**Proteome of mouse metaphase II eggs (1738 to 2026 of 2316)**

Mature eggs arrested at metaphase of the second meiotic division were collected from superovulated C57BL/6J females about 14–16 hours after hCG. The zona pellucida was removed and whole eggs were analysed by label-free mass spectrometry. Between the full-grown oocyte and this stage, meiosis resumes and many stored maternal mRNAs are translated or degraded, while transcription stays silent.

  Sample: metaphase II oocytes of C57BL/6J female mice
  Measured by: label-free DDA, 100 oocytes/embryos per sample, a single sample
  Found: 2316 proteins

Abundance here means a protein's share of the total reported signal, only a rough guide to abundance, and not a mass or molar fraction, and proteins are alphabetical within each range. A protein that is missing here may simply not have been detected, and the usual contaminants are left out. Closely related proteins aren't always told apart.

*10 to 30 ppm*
  Abhd6 Monoacylglycerol lipase ABHD6 [Q8R2Y0]
  Acat2 Acetyl-CoA acetyltransferase, cytosolic [Q8CAY6]
  Adprs ADP-ribosylhydrolase ARH3 [Q8CG72]
  Agfg1 Arf-GAP domain and FG repeat-containing protein 1 [Q8K2K6]
  Agpat2 1-acyl-sn-glycerol-3-phosphate acyltransferase beta [Q8K3K7]
  Agr3 Anterior gradient protein 3 [Q8R3W7]
  Akt3 RAC-gamma serine/threonine-protein kinase [Q9WUA6]
  Aldh16a1 Aldehyde dehydrogenase family 16 member A1 [Q571I9]
  Ankrd17 Ankyrin repeat domain-containing protein 17 [Q99NH0]
  Anxa5 Annexin A5 [P48036]
  Ap2s1 AP-2 complex subunit sigma [P62743]
  Ap3m1 AP-3 complex subunit mu-1 [Q9JKC8]
  Arhgap17 Rho GTPase-activating protein 17 [Q3UIA2]
  Arpc1a Actin-related protein 2/3 complex subunit 1A [Q9R0Q6]
  Aspm Abnormal spindle-like microcephaly-associated protein homolog [Q8CJ27]
  Atad3a ATPase family AAA domain-containing protein 3A [Q925I1]
  Atg2a Autophagy-related protein 2 homolog A [Q6P4T0]
  Atp6v0a1 V-type proton ATPase 116 kDa subunit a 1 [Q9Z1G4]
  Bcl2l13 Bcl-2-like protein 13 [P59017]
  Becn1 Beclin-1 [O88597]
  Brk1 Protein BRICK1 [Q91VR8]
  Bsdc1 BSD domain-containing protein 1 [Q80Y55]
  Carm1 Histone-arginine methyltransferase CARM1 [Q9WVG6]
  Ccndbp1 Cyclin-D1-binding protein 1 [Q3TVC7]
  Ccs Copper chaperone for superoxide dismutase [Q9WU84]
  Cdipt CDP-diacylglycerol--inositol 3-phosphatidyltransferase [Q8VDP6]
  Celf1 CUGBP Elav-like family member 1 [P28659]
  Cers6 Ceramide synthase 6 [Q8C172]
  Cmpk2 UMP-CMP kinase 2, mitochondrial [Q3U5Q7]
  Cnot10 CCR4-NOT transcription complex subunit 10 [Q8BH15]
  Cnot8 CCR4-NOT transcription complex subunit 8 [Q9D8X5]
  Crabp2 Cellular retinoic acid-binding protein 2 [P22935]
  Crkl Crk-like protein [P47941]
  Cutc Copper homeostasis protein cutC homolog [Q9D8X1]
  Ddx46 Probable ATP-dependent RNA helicase DDX46 [Q569Z5]
  Dguok Deoxyguanosine kinase, mitochondrial [Q9QX60]
  Dhrs1 Dehydrogenase/reductase SDR family member 1 [Q99L04]
  Dhx9 ATP-dependent RNA helicase A [O70133]
  Dkc1 H/ACA ribonucleoprotein complex subunit DKC1 [Q9ESX5]
  Drg1 Developmentally-regulated GTP-binding protein 1 [P32233]
  Dynlt1 Dynein light chain Tctex-type 1 [P51807]
  Eif2b4 Translation initiation factor eIF2B subunit delta [Q61749]
  Enoph1 Enolase-phosphatase E1 [Q8BGB7]
  Enpp5 Ectonucleotide pyrophosphatase/phosphodiesterase family member 5 [Q9EQG7]
  Erlec1 Endoplasmic reticulum lectin 1 [Q8VEH8]
  Ero1a ERO1-like protein alpha [Q8R180]
  Etfdh Electron transfer flavoprotein-ubiquinone oxidoreductase, mitochondrial [Q921G7]
  Exosc8 Exosome complex component RRP43 [Q9D753]
  Fam83g Protein FAM83G [Q5SWY7]
  Fbxo30 F-box only protein 30 [Q8BJL1]
  Fdps Farnesyl pyrophosphate synthase [Q920E5]
  Fut11 GDP-fucose protein O-fucosyltransferase 4 [Q8BHC9]
  Gch1 GTP cyclohydrolase 1 [Q05915]
  Ggact Gamma-glutamylaminecyclotransferase [Q923B0]
  Gltp Glycolipid transfer protein [Q9JL62]
  Gmppb Mannose-1-phosphate guanylyltransferase catalytic subunit beta [Q8BTZ7]
  Gna11 Guanine nucleotide-binding protein subunit alpha-11 [P21278]
  Gpat2 Glycerol-3-phosphate acyltransferase 2, mitochondrial [Q14DK4]
  Gstz1 Maleylacetoacetate isomerase [Q9WVL0]
  H2bc1 Histone H2B type 1-A [P70696]
  Haus8 HAUS augmin-like complex subunit 8 [Q99L00]
  Hectd3 E3 ubiquitin-protein ligase HECTD3 [Q3U487]
  Hmbs Porphobilinogen deaminase [P22907]
  Hnrnpu Heterogeneous nuclear ribonucleoprotein U [Q8VEK3]
  Hsd17b12 Very-long-chain 3-oxoacyl-CoA reductase [O70503]
  Hspbp1 Hsp70-binding protein 1 [Q99P31]
  Htt Huntingtin [P42859]
  Ift22 Intraflagellar transport protein 22 homolog [Q9DAI2]
  Ilf2 Interleukin enhancer-binding factor 2 [Q9CXY6]
  Iscu Iron-sulfur cluster assembly enzyme ISCU [Q9D7P6]
  Isoc1 Isochorismatase domain-containing protein 1 [Q91V64]
  Itga6 Integrin alpha-6 [Q61739]
  Kcmf1 E3 ubiquitin-protein ligase KCMF1 [Q80UY2]
  Kdm1b Lysine-specific histone demethylase 1B [Q8CIG3]
  Khdc1a KH homology domain-containing protein 1A [Q3UWR2]
  Kiaa2013 Uncharacterized protein KIAA2013 [Q91X21]
  Lgalsl Galectin-related protein [Q8VED9]
  Magoh/Magohb Protein mago nashi homolog [P61327]
  Mat1a S-adenosylmethionine synthase isoform type-1 [Q91X83]
  Matr3 Matrin-3 [Q8K310]
  Mcfd2 Multiple coagulation factor deficiency protein 2 homolog [Q8K5B2]
  Mcmbp Mini-chromosome maintenance complex-binding protein [Q8R3C0]
  Men1 Menin [O88559]
  Mfn1 Mitofusin-1 [Q811U4]
  Mgat4a Alpha-1,3-mannosyl-glycoprotein 4-beta-N-acetylglucosaminyltransferase A [Q812G0]
  Mia3 Transport and Golgi organization protein 1 homolog [Q8BI84]
  Mon2 Protein MON2 homolog [Q80TL7]
  Mospd1 Motile sperm domain-containing protein 1 [Q8VEL0]
  Msh6 DNA mismatch repair protein Msh6 [P54276]
  Mtarc2 Mitochondrial amidoxime reducing component 2 [Q922Q1]
  Mtatp6 ATP synthase F(0) complex subunit a [P00848]
  Mtdh Protein LYRIC [Q80WJ7]
  Mto1 5-taurinomethyluridine-[tRNA] synthase subunit MTO1, mitochondrial [Q923Z3]
  Myo5a Unconventional myosin-Va [Q99104]
  Napg Gamma-soluble NSF attachment protein [Q9CWZ7]
  Ndc80 Kinetochore protein NDC80 homolog [Q9D0F1]
  Ndufa11 NADH dehydrogenase [ubiquinone] 1 alpha subcomplex subunit 11 [Q9D8B4]
  Ndufa13 NADH dehydrogenase [ubiquinone] 1 alpha subcomplex subunit 13 [Q9ERS2]
  Ndufa8 NADH dehydrogenase [ubiquinone] 1 alpha subcomplex subunit 8 [Q9DCJ5]
  Ndufaf5 Arginine-hydroxylase NDUFAF5, mitochondrial [A2APY7]
  Ndufb6 NADH dehydrogenase [ubiquinone] 1 beta subcomplex subunit 6 [Q3UIU2]
  Nin Ninein [Q61043]
  Nipsnap3b Protein NipSnap homolog 3B [Q9CQE1]
  Nlrp9c NACHT, LRR and PYD domains-containing protein 9C [Q66X01]
  Paqr6 Membrane progestin receptor delta [Q6TCG5]
  Patj InaD-like protein [Q63ZW7]
  Pdcd6 Programmed cell death protein 6 [P12815]
  Pdlim2 PDZ and LIM domain protein 2 [Q8R1G6]
  Pdlim7 PDZ and LIM domain protein 7 [Q3TJD7]
  Pdp1 [Pyruvate dehydrogenase [acetyl-transferring]]-phosphatase 1, mitochondrial [Q3UV70]
  Pex13 Peroxisomal membrane protein PEX13 [Q9D0K1]
  Pex19 Peroxisomal biogenesis factor 19 [Q8VCI5]
  Pex6 Peroxisomal ATPase PEX6 [Q99LC9]
  Pfkp ATP-dependent 6-phosphofructokinase, platelet type [Q9WUA3]
  Phf5a PHD finger-like domain-containing protein 5A [P83870]
  Picalm Phosphatidylinositol-binding clathrin assembly protein [Q7M6Y3]
  Ppm1f Protein phosphatase 1F [Q8CGA0]
  Ppp1r10 Serine/threonine-protein phosphatase 1 regulatory subunit 10 [Q80W00]
  Ppp6r1 Serine/threonine-protein phosphatase 6 regulatory subunit 1 [Q7TSI3]
  Prkaca cAMP-dependent protein kinase catalytic subunit alpha [P05132]
  Prkag1 5'-AMP-activated protein kinase subunit gamma-1 [O54950]
  Prkdc DNA-dependent protein kinase catalytic subunit [P97313]
  Pter N-acetyltaurine hydrolase [Q60866]
  Ptpn23 Tyrosine-protein phosphatase non-receptor type 23 [Q6PB44]
  Pts 6-pyruvoyl tetrahydrobiopterin synthase [Q9R1Z7]
  Rabgap1 Rab GTPase-activating protein 1 [A2AWA9]
  Rad51 DNA repair protein RAD51 homolog 1 [Q08297]
  Rars2 Probable arginine--tRNA ligase, mitochondrial [Q3U186]
  Rheb GTP-binding protein Rheb [Q921J2]
  Rint1 RAD50-interacting protein 1 [Q8BZ36]
  Rock1 Rho-associated protein kinase 1 [P70335]
  Rpl37a Large ribosomal subunit protein eL43 [P61514]
  Rps6ka1/Rps6ka2 Ribosomal protein S6 kinase alpha-1 [P18653]
  Rras2 Ras-related protein R-Ras2 [P62071]
  Sap30 Histone deacetylase complex subunit SAP30 [O88574]
  Scamp2 Secretory carrier-associated membrane protein 2 [Q9ERN0]
  Scyl1 N-terminal kinase-like protein [Q9EQC5]
  Scyl2 SCY1-like protein 2 [Q8CFE4]
  Sdhc Succinate dehydrogenase cytochrome b560 subunit, mitochondrial [Q9CZB0]
  Sec11a Signal peptidase complex catalytic subunit SEC11A [Q9R0P6]
  Selenof Selenoprotein F [Q9ERR7]
  Sf3a1 Splicing factor 3A subunit 1 [Q8K4Z5]
  Sh3bgrl2 SH3 domain-binding glutamic acid-rich-like protein 2 [Q8BG73]
  Sh3gl1 Endophilin-A2 [Q62419]
  Shmt2 Serine hydroxymethyltransferase, mitochondrial [Q9CZN7]
  Slc16a1 Monocarboxylate transporter 1 [P53986]
  Slc26a6 Solute carrier family 26 member 6 [Q8CIW6]
  Slc6a7 Sodium-dependent proline transporter [Q6PGE7]
  Smc4 Structural maintenance of chromosomes protein 4 [Q8CG47]
  Snrpd2 Small nuclear ribonucleoprotein Sm D2 [P62317]
  Snx11 Sorting nexin-11 [Q91WL6]
  Spcs3 Signal peptidase complex subunit 3 [Q6ZWQ7]
  Sptan1 Spectrin alpha chain, non-erythrocytic 1 [P16546]
  Srp9 Signal recognition particle 9 kDa protein [P49962]
  Stn1 CST complex subunit STN1 [Q8K2X3]
  Strip1 Striatin-interacting protein 1 [Q8C079]
  Surf1 Surfeit locus protein 1 [P09925]
  Syap1 Synapse-associated protein 1 [Q9D5V6]
  Tbc1d1 TBC1 domain family member 1 [Q60949]
  Tecr Very-long-chain enoyl-CoA reductase [Q9CY27]
  Tex2 Testis-expressed protein 2 [Q6ZPJ0]
  Thumpd1 THUMP domain-containing protein 1 [Q99J36]
  Tmem41b Transmembrane protein 41B [Q8K1A5]
  Tmem63b Mechanosensitive cation channel TMEM63B [Q3TWI9]
  Tmpo Lamina-associated polypeptide 2, isoforms alpha/zeta [Q61033]
  Tp53bp1 TP53-binding protein 1 [P70399]
  Tpx2 Targeting protein for Xklp2 [A2APB8]
  Trappc12 Trafficking protein particle complex subunit 12 [Q8K2L8]
  Trappc13 Trafficking protein particle complex subunit 13 [Q3TIR1]
  Trappc2l Trafficking protein particle complex subunit 2-like protein [Q9JME7]
  Trappc4 Trafficking protein particle complex subunit 4 [Q9ES56]
  Trappc6b Trafficking protein particle complex subunit 6B [Q9D289]
  Trmt11 tRNA (guanine(10)-N(2))-methyltransferase TRMT11 [Q9CWH5]
  Trmt112 Multifunctional methyltransferase subunit TRM112-like protein [Q9DCG9]
  Twf2 Twinfilin-2 [Q9Z0P5]
  Txnrd3 Thioredoxin reductase 3 [Q99MD6]
  Ubxn7 UBX domain-containing protein 7 [Q6P5G6]
  Ufl1 E3 UFM1-protein ligase 1 [Q8CCJ3]
  Usp46 Ubiquitin carboxyl-terminal hydrolase 46 [P62069]
  Uvrag UV radiation resistance-associated protein [Q8K245]
  Vars1 Valine--tRNA ligase [Q9Z1Q9]
  Vps45 Vacuolar protein sorting-associated protein 45 [P97390]
  Wtap Pre-mRNA-splicing regulator WTAP [Q9ER69]
  Ythdf3 YTH domain-containing family protein 3 [Q8BYK6]
  Zfp57 Zinc finger protein 57 [Q8C6P8]
  Znfx1 NFX1-type zinc finger-containing protein 1 [Q8R151]

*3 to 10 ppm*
  Actr10 Actin-related protein 10 [Q9QZB7]
  Ahsa2 Activator of 90 kDa heat shock protein ATPase homolog 2 [Q8N9S3]
  Ap1s1 AP-1 complex subunit sigma-1A [P61967]
  Atp6v0a2 V-type proton ATPase 116 kDa subunit a 2 [P15920]
  Bzw1 eIF5-mimic protein 2 [Q9CQC6]
  Cacybp Calcyclin-binding protein [Q9CXW3]
  Capn7 Calpain-7 [Q9R1S8]
  Carmil1 F-actin-uncapping protein LRRC16A [Q6EDY6]
  Cdr2 Cerebellar degeneration-related protein 2 [P97817]
  Cers2 Ceramide synthase 2 [Q924Z4]
  Chp1 Calcineurin B homologous protein 1 [P61022]
  Clpx ATP-dependent clpX-like chaperone, mitochondrial [Q9JHS4]
  Cnot11 CCR4-NOT transcription complex subunit 11 [Q9CWN7]
  Cnot6l CCR4-NOT transcription complex subunit 6-like [Q8VEG6]
  Cotl1 Coactosin-like protein [Q9CQI6]
  Ctnnd1 Catenin delta-1 [P30999]
  Ctsb Cathepsin B [P10605]
  Dcps m7GpppX diphosphatase [Q9DAR7]
  Dctn4 Dynactin subunit 4 [Q8CBY8]
  Dhx15 ATP-dependent RNA helicase DHX15 [O35286]
  Diablo Diablo IAP-binding mitochondrial protein [Q9JIQ3]
  Diras2 GTP-binding protein Di-Ras2 [Q5PR73]
  Dnajc19 Mitochondrial import inner membrane translocase subunit TIM14 [Q9CQV7]
  Dop1a Protein DOP1A [Q8BL99]
  Dpcd Protein DPCD [Q8BPA8]
  Efcab14 EF-hand calcium-binding domain-containing protein 14 [Q8BGQ6]
  Elovl1 Very long chain fatty acid elongase 1 [Q9JLJ5]
  Ergic2 Endoplasmic reticulum-Golgi intermediate compartment protein 2 [Q9CR89]
  Exosc4 Exosome complex component RRP41 [Q921I9]
  Fam91a1 Protein FAM91A1 [Q3UVG3]
  Far1 Fatty acyl-CoA reductase 1 [Q922J9]
  Fastkd5 FAST kinase domain-containing protein 5, mitochondrial [Q7TMV3]
  Fbxo38 F-box only protein 38 [Q8BMI0]
  Fkbp8 Peptidyl-prolyl cis-trans isomerase FKBP8 [O35465]
  Fnbp1l Formin-binding protein 1-like [Q8K012]
  Gak Cyclin-G-associated kinase [Q99KY4]
  Galk1 Galactokinase [Q9R0N0]
  Gfm2 Ribosome-releasing factor 2, mitochondrial [Q8R2Q4]
  Gid8 Glucose-induced degradation protein 8 homolog [Q9D7M1]
  Gnl1 Guanine nucleotide-binding protein-like 1 [P36916]
  Golph3 Golgi phosphoprotein 3 [Q9CRA5]
  Gpcpd1 Glycerophosphocholine phosphodiesterase GPCPD1 [Q8C0L9]
  Guk1 Guanylate kinase [Q64520]
  Hadh Hydroxyacyl-coenzyme A dehydrogenase, mitochondrial [Q61425]
  Hagh Hydroxyacylglutathione hydrolase, mitochondrial [Q99KB8]
  Hbs1l HBS1-like protein [Q69ZS7]
  Inpp5k Inositol polyphosphate 5-phosphatase K [Q8C5L6]
  Ireb2 Iron-responsive element-binding protein 2 [Q811J3]
  Kctd3 BTB/POZ domain-containing protein KCTD3 [Q8BFX3]
  Lman2l VIP36-like protein [P59481]
  Mars1 Methionine--tRNA ligase, cytoplasmic [Q68FL6]
  Med1 Mediator of RNA polymerase II transcription subunit 1 [Q925J9]
  Med4 Mediator of RNA polymerase II transcription subunit 4 [Q9CQA5]
  Mmut Methylmalonyl-CoA mutase, mitochondrial [P16332]
  Mrs2 Magnesium transporter MRS2 homolog, mitochondrial [Q5NCE8]
  Msh2 DNA mismatch repair protein Msh2 [P43247]
  Ndufaf4 NADH dehydrogenase [ubiquinone] 1 alpha subcomplex assembly factor 4 [Q9D1H6]
  Nono Non-POU domain-containing octamer-binding protein [Q99K48]
  Nsdhl Sterol-4-alpha-carboxylate 3-dehydrogenase, decarboxylating [Q9R1J0]
  Nsun2 RNA cytosine C(5)-methyltransferase NSUN2 [Q1HFZ0]
  Nup88 Nuclear pore complex protein Nup88 [Q8CEC0]
  Nxn Nucleoredoxin [P97346]
  Ogfr Opioid growth factor receptor [Q99PG2]
  Pcnt Pericentrin [P48725]
  Pde3a cGMP-inhibited 3',5'-cyclic phosphodiesterase 3A [Q9Z0X4]
  Pex26 Peroxisome assembly protein 26 [Q8BGI5]
  Pex3 Peroxisomal biogenesis factor 3 [Q9QXY9]
  Pmm2 Phosphomannomutase 2 [Q9Z2M7]
  Poldip2 Polymerase delta-interacting protein 2 [Q91VA6]
  Psmg1 Proteasome assembly chaperone 1 [Q9JK23]
  Pstpip1 Proline-serine-threonine phosphatase-interacting protein 1 [P97814]
  Rab32 Ras-related protein Rab-32 [Q9CZE3]
  Retreg3 Reticulophagy regulator 3 [Q9CQV4]
  Rexo2 Oligoribonuclease, mitochondrial [Q9D8S4]
  Rimkla N-acetylaspartylglutamate synthase A [Q6PFX8]
  Saraf Store-operated calcium entry-associated regulatory factor [Q8R3Q0]
  Scg3 Secretogranin-3 [P47867]
  Senp8 Sentrin-specific protease 8 [Q9D2Z4]
  Sirt2 NAD-dependent protein deacetylase sirtuin-2 [Q8VDQ8]
  Slc25a11 Mitochondrial 2-oxoglutarate/malate carrier protein [Q9CR62]
  Slc27a1 Long-chain fatty acid transport protein 1 [Q60714]
  Slc35b1 Solute carrier family 35 member B1 [P97858]
  Smad2 Mothers against decapentaplegic homolog 2 [Q62432]
  Snrpe Small nuclear ribonucleoprotein E [P62305]
  Sptbn1 Spectrin beta chain, non-erythrocytic 1 [Q62261]
  Stambp STAM-binding protein [Q9CQ26]
  Stau1 Double-stranded RNA-binding protein Staufen homolog 1 [Q9Z108]
  Stx16 Syntaxin-16 [Q8BVI5]
  Stx2 Syntaxin-2 [Q00262]
  Stx8 Syntaxin-8 [O88983]
  Supt6h Transcription elongation factor SPT6 [Q62383]
  Sympk Symplekin [Q80X82]
  Tnpo2 Transportin-2 [Q99LG2]
  Tom1l1 TOM1-like protein 1 [Q923U0]
  Top3b DNA topoisomerase 3-beta-1 [Q9Z321]
  Trappc2 Trafficking protein particle complex subunit 2 [Q9CQP2]
  Trappc5 Trafficking protein particle complex subunit 5 [Q9CQA1]
  Txlng Gamma-taxilin [Q8BHN1]
  Tyw1 S-adenosyl-L-methionine-dependent tRNA 4-demethylwyosine synthase TYW1 [Q8BJM7]
  U2af2 Splicing factor U2AF 65 kDa subunit [P26369]
  Ubac1 Ubiquitin-associated domain-containing protein 1 [Q8VDI7]
  Wdr26 WD repeat-containing protein 26 [Q8C6G8]
  Znf207 BUB3-interacting and GLEBS motif-containing protein ZNF207 [Q9JMD0]